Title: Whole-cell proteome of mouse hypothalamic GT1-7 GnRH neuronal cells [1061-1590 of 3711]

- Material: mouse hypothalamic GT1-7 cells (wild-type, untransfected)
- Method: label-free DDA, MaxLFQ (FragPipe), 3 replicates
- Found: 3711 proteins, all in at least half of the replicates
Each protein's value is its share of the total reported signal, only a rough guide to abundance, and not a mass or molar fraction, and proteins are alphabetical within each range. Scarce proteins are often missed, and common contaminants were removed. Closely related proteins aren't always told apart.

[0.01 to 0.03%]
- Abcb7, Iron-sulfur clusters transporter ABCB7, mitochondrial
- Abcf1, ATP-binding cassette sub-family F member 1
- Abcf2, ATP-binding cassette sub-family F member 2
- Abhd10, Palmitoyl-protein thioesterase ABHD10, mitochondrial
- Acadvl, Very long-chain specific acyl-CoA dehydrogenase, mitochondrial
- Acot2, Acyl-coenzyme A thioesterase 2, mitochondrial
- Actr10, Actin-related protein 10
- Actr2, Actin-related protein 2
- Actr3, Actin-related protein 3
- Adpgk, ADP-dependent glucokinase
- Adprh, ADP-ribosylhydrolase ARH1
- Adrm1, Proteasomal ubiquitin receptor ADRM1
- Adss2, Adenylosuccinate synthetase isozyme 2
- Afg3l2, Mitochondrial inner membrane m-AAA protease component AFG3L2
- Agpat4, 1-acyl-sn-glycerol-3-phosphate acyltransferase delta
- Ahcyl2, Putative adenosylhomocysteinase 3
- Ahsa1, Activator of 90 kDa heat shock protein ATPase homolog 1
- Aip, AH receptor-interacting protein
- Akr1b8, Aldose reductase-related protein 2
- Akr7a2, Aflatoxin B1 aldehyde reductase member 2
- Aldh18a1, Delta-1-pyrroline-5-carboxylate synthase
- Aldh7a1, Alpha-aminoadipic semialdehyde dehydrogenase
- Aldh9a1, 4-trimethylaminobutyraldehyde dehydrogenase
- Alyref, THO complex subunit 4
- Ap1b1, AP-1 complex subunit beta-1
- Ap1g1, AP-1 complex subunit gamma-1
- Ap2s1, AP-2 complex subunit sigma
- Apool, MICOS complex subunit Mic27
- Arfgap1, ADP-ribosylation factor GTPase-activating protein 1
- Arl1, ADP-ribosylation factor-like protein 1
- Arl3, ADP-ribosylation factor-like protein 3
- Arpc1b, Actin-related protein 2/3 complex subunit 1B
- Arpp19, cAMP-regulated phosphoprotein 19
- Atl2, Atlastin-2
- Atp6v1c1, V-type proton ATPase subunit C 1
- Atp6v1d, V-type proton ATPase subunit D
- Atxn10, Ataxin-10
- Bdh2, Dehydrogenase/reductase SDR family member 6
- Blvra, Biliverdin reductase A
- Bola1, BolA-like protein 1
- Bpnt1, 3'(2'),5'-bisphosphate nucleotidase 1
- Btf3l4, Transcription factor BTF3 homolog 4
- Bub3, Mitotic checkpoint protein BUB3
- C1qbp, Complement component 1 Q subcomponent-binding protein, mitochondrial
- Cab39l, Calcium-binding protein 39-like
- Cad, Multifunctional protein CAD
- Camk2d, Calcium/calmodulin-dependent protein kinase type II subunit delta
- Cand2, Cullin-associated NEDD8-dissociated protein 2
- Cat, Catalase
- Ccar2, Cell cycle and apoptosis regulator protein 2
- Cd151, CD151 antigen
- Cd2ap, CD2-associated protein
- Cdh2, Cadherin-2
- Cdk5, Cyclin-dependent kinase 5
- Cdkn1b, Cyclin-dependent kinase inhibitor 1B
- Cds2, Phosphatidate cytidylyltransferase 2
- Celf1, CUGBP Elav-like family member 1
- Cers2, Ceramide synthase 2
- Cers5, Ceramide synthase 5
- Chmp5, Charged multivesicular body protein 5
- Ckap5, Cytoskeleton-associated protein 5
- Clpx, ATP-dependent clpX-like chaperone, mitochondrial
- Cmpk1, UMP-CMP kinase
- Cndp2, Cytosolic non-specific dipeptidase
- Cnn3, Calponin-3
- Coa3, Cytochrome c oxidase assembly factor 3 homolog, mitochondrial
- Comtd1, Catechol O-methyltransferase domain-containing protein 1
- Cope, Coatomer subunit epsilon
- Cops2, COP9 signalosome complex subunit 2
- Cops5, COP9 signalosome complex subunit 5
- Cops6, COP9 signalosome complex subunit 6
- Cops7a, COP9 signalosome complex subunit 7a
- Cops8, COP9 signalosome complex subunit 8
- Cox6a1, Cytochrome c oxidase subunit 6A1, mitochondrial
- Cpd, Carboxypeptidase D
- Cpne1, Copine-1
- Cpt2, Carnitine O-palmitoyltransferase 2, mitochondrial
- Creg1, Protein CREG1
- Creld1, Protein disulfide isomerase Creld1
- Creld2, Protein disulfide isomerase Creld2
- Crkl, Crk-like protein
- Crtap, Cartilage-associated protein
- Csde1, Cold shock domain-containing protein E1
- Csnk2a2, Casein kinase II subunit alpha'
- Cst3, Cystatin-C
- Cstf2, Cleavage stimulation factor subunit 2
- Ctbp1, C-terminal-binding protein 1
- Ctsl, Procathepsin L
- Cul1, Cullin-1
- Cyb5a, Cytochrome b5
- Cyfip1, Cytoplasmic FMR1-interacting protein 1
- Dad1, Dolichyl-diphosphooligosaccharide--protein glycosyltransferase subunit DAD1
- Dag1, Dystroglycan 1
- Dbnl, Drebrin-like protein
- Dctn3, Dynactin subunit 3
- Ddx1, ATP-dependent RNA helicase DDX1
- Ddx17, Probable ATP-dependent RNA helicase DDX17
- Ddx39a, ATP-dependent RNA helicase DDX39A
- Ddx6, Probable ATP-dependent RNA helicase DDX6
- Dek, Protein DEK
- Dhrs4, Dehydrogenase/reductase SDR family member 4
- Dlg1, Disks large homolog 1
- Dnaja2, DnaJ homolog subfamily A member 2
- Dnajc8, DnaJ homolog subfamily C member 8
- Dnmt1, DNA (cytosine-5)-methyltransferase 1
- Dnph1, 5-hydroxymethyl-dUMP N-hydrolase
- Dpp3, Dipeptidyl peptidase 3
- Dtymk, Thymidylate kinase
- Dync1li1, Cytoplasmic dynein 1 light intermediate chain 1
- Dync1li2, Cytoplasmic dynein 1 light intermediate chain 2
- Dynlt1, Dynein light chain Tctex-type 1
- Ece1, Endothelin-converting enzyme 1
- Eci1, Enoyl-CoA delta isomerase 1, mitochondrial
- Eef1a2, Elongation factor 1-alpha 2
- Ehd4, EH domain-containing protein 4
- Eif3e, Eukaryotic translation initiation factor 3 subunit E
- Eif3g, Eukaryotic translation initiation factor 3 subunit G
- Eif3j1, Eukaryotic translation initiation factor 3 subunit J-A
- Eif6, Eukaryotic translation initiation factor 6
- Elavl1, ELAV-like protein 1
- Emc1, ER membrane protein complex subunit 1
- Emc2, ER membrane protein complex subunit 2
- Enah, Protein enabled homolog
- Enpp5, Ectonucleotide pyrophosphatase/phosphodiesterase family member 5
- Eny2, Transcription and mRNA export factor ENY2
- Erap1, Endoplasmic reticulum aminopeptidase 1
- Ermp1, Endoplasmic reticulum metallopeptidase 1
- Esyt2, Extended synaptotagmin-2
- Fam114a1, Protein Noxp20
- Fam177a1, Protein FAM177A1
- Fam98b, Protein FAM98B
- Fbxo6, F-box only protein 6
- Fen1, Flap endonuclease 1
- Flot1, Flotillin-1
- Fundc2, FUN14 domain-containing protein 2
- Fxr1, RNA-binding protein FXR1
- Fxyd6, FXYD domain-containing ion transport regulator 6
- G3bp1, Ras GTPase-activating protein-binding protein 1
- G3bp2, Ras GTPase-activating protein-binding protein 2
- Gclc, Glutamate--cysteine ligase catalytic subunit
- Gcn1, Stalled ribosome sensor GCN1
- Gcsh, Glycine cleavage system H protein, mitochondrial
- Gfm1, Elongation factor G, mitochondrial
- Gipc1, PDZ domain-containing protein GIPC1
- Gk, Glycerol kinase
- Glod4, Glyoxalase domain-containing protein 4
- Glrx5, Glutaredoxin-related protein 5, mitochondrial
- Gltp, Glycolipid transfer protein
- Gmps, GMP synthase [glutamine-hydrolyzing]
- Gnl1, Guanine nucleotide-binding protein-like 1
- Golim4, Golgi integral membrane protein 4
- Gorasp2, Golgi reassembly-stacking protein 2
- Gps1, COP9 signalosome complex subunit 1
- Gsk3b, Glycogen synthase kinase-3 beta
- Gsta2, Glutathione S-transferase A2
- Gyg1, Glycogenin-1
- Hdac1, Histone deacetylase 1
- Heatr3, HEAT repeat-containing protein 3
- Hibch, 3-hydroxyisobutyryl-CoA hydrolase, mitochondrial
- Hnrnpa0, Heterogeneous nuclear ribonucleoprotein A0
- Hnrnpl, Heterogeneous nuclear ribonucleoprotein L
- Hnrnpul1, Heterogeneous nuclear ribonucleoprotein U-like protein 1
- Hspa13, Heat shock 70 kDa protein 13
- Hspa1b, Heat shock 70 kDa protein 1B
- Hspa4l, Heat shock 70 kDa protein 4L
- Iars1, Isoleucine--tRNA ligase, cytoplasmic
- Iars2, Isoleucine--tRNA ligase, mitochondrial
- Ier3ip1, Immediate early response 3-interacting protein 1
- Ifi211, Interferon-activable protein 211
- Ikbip, Inhibitor of nuclear factor kappa-B kinase-interacting protein
- Ilf2, Interleukin enhancer-binding factor 2
- Ipo7, Importin-7
- Ipo9, Importin-9
- Irgm1, Immunity-related GTPase family M protein 1
- Ist1, IST1 homolog
- Isyna1, Inositol-3-phosphate synthase 1
- Itpa, Inosine triphosphate pyrophosphatase
- Jpt2, Jupiter microtubule associated homolog 2
- Klc2, Kinesin light chain 2
- Kpna4, Importin subunit alpha-3
- Ktn1, Kinectin
- Lage3, EKC/KEOPS complex subunit Lage3
- Lamtor2, Ragulator complex protein LAMTOR2
- Lamtor3, Ragulator complex protein LAMTOR3
- Lars1, Leucine--tRNA ligase, cytoplasmic
- Letm1, Mitochondrial proton/calcium exchanger protein
- Lig1, DNA ligase 1
- Llgl1, Lethal(2) giant larvae protein homolog 1
- Lmf2, Lipase maturation factor 2
- Lmna, Prelamin-A/C
- Lrrc47, Leucine-rich repeat-containing protein 47
- Lsm2, U6 snRNA-associated Sm-like protein LSm2
- Lsm7, U6 snRNA-associated Sm-like protein LSm7
- Lta4h, Leukotriene A-4 hydrolase
- Lxn, Latexin
- Lypla1, Acyl-protein thioesterase 1
- Man2b2, Epididymis-specific alpha-mannosidase
- Map1b, Microtubule-associated protein 1B
- Map1lc3b, Microtubule-associated protein 1 light chain 3 beta
- Mapk14, Mitogen-activated protein kinase 14
- Mapk3, Mitogen-activated protein kinase 3
- Mat2a, S-adenosylmethionine synthase isoform type-2
- Mbnl1, Muscleblind-like protein 1
- Mbnl2, Muscleblind-like protein 2
- Mccc1, Methylcrotonoyl-CoA carboxylase subunit alpha, mitochondrial
- Mccc2, Methylcrotonoyl-CoA carboxylase beta chain, mitochondrial
- Mcu, Calcium uniporter protein, mitochondrial
- Metap2, Methionine aminopeptidase 2
- Mfsd1, Lysosomal dipeptide transporter MFSD1
- Micos10, MICOS complex subunit Mic10
- Mix23, Protein MIX23
- Mmut, Methylmalonyl-CoA mutase, mitochondrial
- Mogs, Mannosyl-oligosaccharide glucosidase
- Mospd2, Motile sperm domain-containing protein 2
- Mpc2, Mitochondrial pyruvate carrier 2
- Msh2, DNA mismatch repair protein Msh2
- Msh6, DNA mismatch repair protein Msh6
- Mtap, S-methyl-5'-thioadenosine phosphorylase
- Mtarc2, Mitochondrial amidoxime reducing component 2
- Mtdh, Protein LYRIC
- Myef2, Myelin expression factor 2
- Myg1, MYG1 exonuclease
- Myh10, Myosin-10
- Naa15, N-alpha-acetyltransferase 15, NatA auxiliary subunit
- Naga, Alpha-N-acetylgalactosaminidase
- Napg, Gamma-soluble NSF attachment protein
- Ncapd2, Condensin complex subunit 1
- Ncaph, Condensin complex subunit 2
- Ncln, BOS complex subunit NCLN
- Ndrg3, Protein NDRG3
- Ndufa12, NADH dehydrogenase [ubiquinone] 1 alpha subcomplex subunit 12
- Ndufa2, NADH dehydrogenase [ubiquinone] 1 alpha subcomplex subunit 2
- Ndufa6, NADH dehydrogenase [ubiquinone] 1 alpha subcomplex subunit 6
- Ndufa7, NADH dehydrogenase [ubiquinone] 1 alpha subcomplex subunit 7
- Ndufa8, NADH dehydrogenase [ubiquinone] 1 alpha subcomplex subunit 8
- Ndufa9, NADH dehydrogenase [ubiquinone] 1 alpha subcomplex subunit 9, mitochondrial
- Ndufaf2, NADH dehydrogenase [ubiquinone] 1 alpha subcomplex assembly factor 2
- Ndufb1, NADH dehydrogenase [ubiquinone] 1 beta subcomplex subunit 1
- Ndufb7, NADH dehydrogenase [ubiquinone] 1 beta subcomplex subunit 7
- Ndufb8, NADH dehydrogenase [ubiquinone] 1 beta subcomplex subunit 8, mitochondrial
- Ndufb9, NADH dehydrogenase [ubiquinone] 1 beta subcomplex subunit 9
- Ndufs1, NADH-ubiquinone oxidoreductase 75 kDa subunit, mitochondrial
- Ndufs2, NADH dehydrogenase [ubiquinone] iron-sulfur protein 2, mitochondrial
- Ndufs3, NADH dehydrogenase [ubiquinone] iron-sulfur protein 3, mitochondrial
- Ndufs7, NADH dehydrogenase [ubiquinone] iron-sulfur protein 7, mitochondrial
- Ndufv1, NADH dehydrogenase [ubiquinone] flavoprotein 1, mitochondrial
- Ndufv2, NADH dehydrogenase [ubiquinone] flavoprotein 2, mitochondrial
- Nedd4, E3 ubiquitin-protein ligase NEDD4
- Nfu1, NFU1 iron-sulfur cluster scaffold homolog, mitochondrial
- Nherf1, Na(+)/H(+) exchange regulatory cofactor NHE-RF1
- Nmt1, Glycylpeptide N-tetradecanoyltransferase 1
- Nol3, Nucleolar protein 3
- Nrp1, Neuropilin-1
- Nsdhl, Sterol-4-alpha-carboxylate 3-dehydrogenase, decarboxylating
- Nt5c3b, 7-methylguanosine phosphate-specific 5'-nucleotidase
- Nubp2, Cytosolic Fe-S cluster assembly factor NUBP2
- Nudt21, Cleavage and polyadenylation specificity factor subunit 5
- Nudt5, ADP-sugar pyrophosphatase
- Ogfr, Opioid growth factor receptor
- Opa1, Dynamin-like GTPase OPA1, mitochondrial
- Oxnad1, Oxidoreductase NAD-binding domain-containing protein 1
- Pacsin2, Protein kinase C and casein kinase substrate in neurons protein 2
- Pafah1b2, Platelet-activating factor acetylhydrolase IB subunit alpha2
- Pam16, Mitochondrial import inner membrane translocase subunit TIM16
- Parp3, Protein mono-ADP-ribosyltransferase PARP3
- Pbk, Lymphokine-activated killer T-cell-originated protein kinase
- Pcca, Propionyl-CoA carboxylase alpha chain, mitochondrial
- Pccb, Propionyl-CoA carboxylase beta chain, mitochondrial
- Pcyt1a, Choline-phosphate cytidylyltransferase A
- Pdcl3, Phosducin-like protein 3
- Pdhx, Pyruvate dehydrogenase protein X component, mitochondrial
- Pdlim7, PDZ and LIM domain protein 7
- Pdxk, Pyridoxal kinase
- Pfn2, Profilin-2
- Picalm, Phosphatidylinositol-binding clathrin assembly protein
- Pigs, GPI-anchor transamidase component PIGS
- Pin1, Peptidyl-prolyl cis-trans isomerase NIMA-interacting 1
- Pin4, Peptidyl-prolyl cis-trans isomerase NIMA-interacting 4
- Pitpnb, Phosphatidylinositol transfer protein beta isoform
- Plaa, Phospholipase A-2-activating protein
- Plgrkt, Plasminogen receptor (KT)
- Pls3, Plastin-3
- Pmm2, Phosphomannomutase 2
- Pmpca, Mitochondrial-processing peptidase subunit alpha
- Pmpcb, Mitochondrial-processing peptidase subunit beta
- Pnp, Purine nucleoside phosphorylase
- Pofut1, GDP-fucose protein O-fucosyltransferase 1
- Poglut1, Protein O-glucosyltransferase 1
- Poglut3, Protein O-glucosyltransferase 3
- Poldip2, Polymerase delta-interacting protein 2
- Ppa2, Inorganic pyrophosphatase 2, mitochondrial
- Ppic, Peptidyl-prolyl cis-trans isomerase C
- Ppif, Peptidyl-prolyl cis-trans isomerase F, mitochondrial
- Ppil1, Peptidyl-prolyl cis-trans isomerase-like 1
- Ppm1g, Protein phosphatase 1G
- Ppme1, Protein phosphatase methylesterase 1
- Ppp2r5c, Serine/threonine-protein phosphatase 2A 56 kDa regulatory subunit gamma isoform
- Ppp5c, Serine/threonine-protein phosphatase 5
- Preb, Guanine nucleotide-exchange factor SEC12
- Prim1, DNA primase small subunit
- Prkar2b, cAMP-dependent protein kinase type II-beta regulatory subunit
- Prrc2c, Protein PRRC2C
- Prxl2a, Peroxiredoxin-like 2A
- Psmd12, 26S proteasome non-ATPase regulatory subunit 12
- Psmd9, 26S proteasome non-ATPase regulatory subunit 9
- Psme3, Proteasome activator complex subunit 3
- Psmg1, Proteasome assembly chaperone 1
- Pspc1, Paraspeckle component 1
- Ptgds, Prostaglandin-H2 D-isomerase
- Ptk7, Inactive tyrosine-protein kinase 7
- Ptpa, Serine/threonine-protein phosphatase 2A activator
- Ptpn11, Tyrosine-protein phosphatase non-receptor type 11
- Ptrh2, Peptidyl-tRNA hydrolase 2, mitochondrial
- Puf60, Poly(U)-binding-splicing factor PUF60
- Qars1, Glutamine--tRNA ligase
- Rab21, Ras-related protein Rab-21
- Rab34, Ras-related protein Rab-34
- Rab35, Ras-related protein Rab-35
- Rab5a, Ras-related protein Rab-5A
- Rab8a, Ras-related protein Rab-8A
- Ralb, Ras-related protein Ral-B
- Rap1b, Ras-related protein Rap-1b
- Rap1gds1, Rap1 GTPase-GDP dissociation stimulator 1
- Rbx1, E3 ubiquitin-protein ligase RBX1
- Rdh11, Retinol dehydrogenase 11
- Rdx, Radixin
- Rer1, Protein RER1
- Rexo2, Oligoribonuclease, mitochondrial
- Rfc2, Replication factor C subunit 2
- Rfc3, Replication factor C subunit 3
- Rnh1, Ribonuclease inhibitor
- Rock2, Rho-associated protein kinase 2
- Rps27l, Small ribosomal subunit protein eS27-like
- Rps6ka3, Ribosomal protein S6 kinase alpha-3
- Rragc, Ras-related GTP-binding protein C
- Rrm2, Ribonucleoside-diphosphate reductase subunit M2
- RTRAF, RNA transcription, translation and transport factor protein
- Ruvbl2, RuvB-like 2
- Sart3, Spliceosome associated factor 3, U4/U6 recycling protein
- Scamp2, Secretory carrier-associated membrane protein 2
- Sccpdh, Saccharopine dehydrogenase-like oxidoreductase
- Scfd1, Sec1 family domain-containing protein 1
- Sdf2l1, Stromal cell-derived factor 2-like protein 1
- Sec13, Protein SEC13 homolog
- Sec22b, Vesicle-trafficking protein SEC22b
- Sec23a, Protein transport protein Sec23A
- Sec61a1, Protein transport protein Sec61 subunit alpha isoform 1
- Sema3c, Semaphorin-3C
- Sf3b3, Splicing factor 3B subunit 3
- Sfxn1, Sideroflexin-1
- Sgpl1, Sphingosine-1-phosphate lyase 1
- Sirpa, Tyrosine-protein phosphatase non-receptor type substrate 1
- Slc25a1, Tricarboxylate transport protein, mitochondrial
- Slc38a2, Sodium-coupled neutral amino acid symporter 2
- Slc39a7, Zinc transporter SLC39A7
- Slc44a2, Choline transporter-like protein 2
- Slc4a2, Anion exchange protein 2
- Smc2, Structural maintenance of chromosomes protein 2
- Smc4, Structural maintenance of chromosomes protein 4
- Smpd2, Sphingomyelin phosphodiesterase 2
- Snrpg, Small nuclear ribonucleoprotein G
- Snta1, Alpha-1-syntrophin
- Sntb2, Beta-2-syntrophin
- Snx1, Sorting nexin-1
- Snx27, Sorting nexin-27
- Spag9, C-Jun-amino-terminal kinase-interacting protein 4
- Spcs2, Signal peptidase complex subunit 2
- Spr, Sepiapterin reductase
- Sra1, Steroid receptor RNA activator 1
- Srm, Spermidine synthase
- Srp54, Signal recognition particle subunit SRP54
- Srp9, Signal recognition particle 9 kDa protein
- Srprb, Signal recognition particle receptor subunit beta
- Srsf1, Serine/arginine-rich splicing factor 1
- Ssbp1, Single-stranded DNA-binding protein, mitochondrial
- Ssr3, Translocon-associated protein subunit gamma
- Stam, Signal transducing adapter molecule 1
- Stat1, Signal transducer and activator of transcription 1
- Stoml2, Stomatin-like protein 2, mitochondrial
- Strap, Serine-threonine kinase receptor-associated protein
- Stt3a, Dolichyl-diphosphooligosaccharide--protein glycosyltransferase subunit STT3A
- Stx4, Syntaxin-4
- Stxbp1, Syntaxin-binding protein 1
- Stxbp3, Syntaxin-binding protein 3
- Sub1, Activated RNA polymerase II transcriptional coactivator p15
- Suclg2, Succinate--CoA ligase [GDP-forming] subunit beta, mitochondrial
- Syap1, Synapse-associated protein 1
- Tagln, Transgelin
- Tap1, Antigen peptide transporter 1
- Tars1, Threonine--tRNA ligase 1, cytoplasmic
- Tbc1d15, TBC1 domain family member 15
- Tcea1, Transcription elongation factor A protein 1
- Tcof1, Treacle protein
- Tex264, Testis-expressed protein 264 homolog
- Thop1, Thimet oligopeptidase
- Tial1, Nucleolysin TIAR
- Timm17b, Mitochondrial import inner membrane translocase subunit Tim17-B
- Timm44, Mitochondrial import inner membrane translocase subunit TIM44
- Tma7, Translation machinery-associated protein 7
- Tmco1, Calcium load-activated calcium channel
- Tmed5, Transmembrane emp24 domain-containing protein 5
- Tmem109, Voltage-gated monoatomic cation channel TMEM109
- Tmem245, Transmembrane protein 245
- Tmem263, Transmembrane protein 263
- Tmem30a, Cell cycle control protein 50A
- Tmod3, Tropomodulin-3
- Tmx4, Thioredoxin-related transmembrane protein 4
- Tnpo1, Transportin-1
- Tollip, Toll-interacting protein
- Tomm34, Mitochondrial import receptor subunit TOM34
- Tp53, Cellular tumor antigen p53
- Tpbg, Trophoblast glycoprotein
- Tpd52, Tumor protein D52
- Tpp2, Tripeptidyl-peptidase 2
- Tpr, Nucleoprotein TPR
- Trmt6, tRNA (adenine(58)-N(1))-methyltransferase non-catalytic subunit TRM6
- Tsfm, Elongation factor Ts, mitochondrial
- Tsn, Translin
- Tubb2a, Tubulin beta-2A chain
- Tubb3, Tubulin beta-3 chain
- Txndc17, Thioredoxin domain-containing protein 17
- Tyms, Thymidylate synthase
- Ubap2l, Ubiquitin-associated protein 2-like
- Ubl5, Ubiquitin-like protein 5
- Ubqln1, Ubiquilin-1
- Ubxn1, UBX domain-containing protein 1
- Ubxn7, UBX domain-containing protein 7
- Uchl5, Ubiquitin carboxyl-terminal hydrolase isozyme L5
- Ufc1, Ubiquitin-fold modifier-conjugating enzyme 1
- Upf1, Regulator of nonsense transcripts 1
- Usp9x, Ubiquitin carboxyl-terminal hydrolase 9X
- Vac14, Protein VAC14 homolog
- Vps26a, Vacuolar protein sorting-associated protein 26A
- Wars1, Tryptophan--tRNA ligase, cytoplasmic
- Xpnpep1, Xaa-Pro aminopeptidase 1
- Xrn2, 5'-3' exoribonuclease 2
- Yif1b, Protein YIF1B
- Ythdf1, YTH domain-containing family protein 1
- Ythdf2, YTH domain-containing family protein 2
- Zmpste24, CAAX prenyl protease 1 homolog

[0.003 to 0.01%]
- Abhd16a, Phosphatidylserine lipase ABHD16A
- Acbd3, Golgi resident protein GCP60
- Acot7, Cytosolic acyl coenzyme A thioester hydrolase
- Acp2, Lysosomal acid phosphatase
- Acsl4, Long-chain-fatty-acid--CoA ligase 4
- Acy1, Aminoacylase-1
- Adam9, Disintegrin and metalloproteinase domain-containing protein 9
- Adsl, Adenylosuccinate lyase
- Agfg1, Arf-GAP domain and FG repeat-containing protein 1
- Aldh16a1, Aldehyde dehydrogenase family 16 member A1
- Aldh6a1, Methylmalonate-semialdehyde/malonate-semialdehyde dehydrogenase [acylating], mitochondrial
- Ano10, Anoctamin-10
- Ap3m1, AP-3 complex subunit mu-1
- App, Amyloid-beta precursor protein
- Appl1, DCC-interacting protein 13-alpha
- Arhgap1, Rho GTPase-activating protein 1
- Asph, Aspartyl/asparaginyl beta-hydroxylase
- Atp5mj, ATP synthase F(0) complex subunit j, mitochondrial
- Bcat2, Branched-chain-amino-acid aminotransferase, mitochondrial
- Chmp2a, Charged multivesicular body protein 2a
- Commd3, COMM domain-containing protein 3
- Cul4b, Cullin-4B
- Cul5, Cullin-5
- Ddx46, Probable ATP-dependent RNA helicase DDX46
- Dnajc3, DnaJ homolog subfamily C member 3
- Drg2, Developmentally-regulated GTP-binding protein 2
- Ecpas, Proteasome adapter and scaffold protein ECM29
- Eif2a, Eukaryotic translation initiation factor 2A
- Eif2b1, Translation initiation factor eIF2B subunit alpha
- Eif2b2, Translation initiation factor eIF2B subunit beta
- Eif4g2, Eukaryotic translation initiation factor 4 gamma 2
- Enpp4, Bis(5'-adenosyl)-triphosphatase enpp4
- Erh, Enhancer of rudimentary homolog
- F8a1, 40-kDa huntingtin-associated protein
- Fdx1, Adrenodoxin, mitochondrial
- Fdxr, NADPH:adrenodoxin oxidoreductase, mitochondrial
- FRRS1, Ferric-chelate reductase 1
- Galk1, Galactokinase
- Gpd2, Glycerol-3-phosphate dehydrogenase, mitochondrial
- Hdac6, Protein deacetylase HDAC6
- Hgs, Hepatocyte growth factor-regulated tyrosine kinase substrate
- Hmgb3, High mobility group protein B3
- Iap, IgE-binding protein
- Idh1, Isocitrate dehydrogenase [NADP] cytoplasmic
- Ifitm3, Interferon-induced transmembrane protein 3
- Ilf3, Interleukin enhancer-binding factor 3
- Itgav, Integrin alpha-V
- Jam3, Junctional adhesion molecule C
- Lamc1, Laminin subunit gamma-1
- Lsm4, U6 snRNA-associated Sm-like protein LSm4
- Mab21l1, Putative nucleotidyltransferase MAB21L1
- Map2k2, Dual specificity mitogen-activated protein kinase kinase 2
- Mcts1, Malignant T-cell-amplified sequence 1
- Mtch1, Mitochondrial carrier homolog 1
- Nagk, N-acetyl-D-glucosamine kinase
- Nagpa, N-acetylglucosamine-1-phosphodiester alpha-N-acetylglucosaminidase
- Nit2, Omega-amidase NIT2
- Nudt3, Diphosphoinositol polyphosphate phosphohydrolase 1
- Nup62, Nuclear pore glycoprotein p62
- Nup93, Nuclear pore complex protein Nup93
- Pakap, PALM2-AKAP2 fusion protein
- Papss1, Bifunctional 3'-phosphoadenosine 5'-phosphosulfate synthase 1
- Pdlim1, PDZ and LIM domain protein 1
- Pgm2, Phosphopentomutase
- Pitrm1, Presequence protease, mitochondrial
- Plpbp, Pyridoxal phosphate homeostasis protein
- Ppm1f, Protein phosphatase 1F
- Ppp6c, Serine/threonine-protein phosphatase 6 catalytic subunit
- Prnp, Major prion protein
- Prpf19, Pre-mRNA-processing factor 19
- Psmb9, Proteasome subunit beta type-9
- Raet1d, Retinoic acid early-inducible protein 1-delta
- Rala, Ras-related protein Ral-A
- Rras, Ras-related protein R-Ras
- Sec63, Translocation protein SEC63 homolog
- Slc2a1, Solute carrier family 2, facilitated glucose transporter member 1
- Slirp, SRA stem-loop-interacting RNA-binding protein, mitochondrial
- Snrpe, Small nuclear ribonucleoprotein E
- Snx4, Sorting nexin-4
- Sypl1, Synaptophysin-like protein 1
- Tmem33, Transmembrane protein 33
- Tmem41b, Transmembrane protein 41B
- Tomm22, Mitochondrial import receptor subunit TOM22 homolog
- Tor1aip2, Torsin-1A-interacting protein 2
- Tspan31, Tetraspanin-31
- Ttll12, Tubulin--tyrosine ligase-like protein 12
- Tubg1, Tubulin gamma-1 chain
- Vta1, Vacuolar protein sorting-associated protein VTA1 homolog
- Vti1b, Vesicle transport through interaction with t-SNAREs homolog 1B
- Ybx3, Y-box-binding protein 3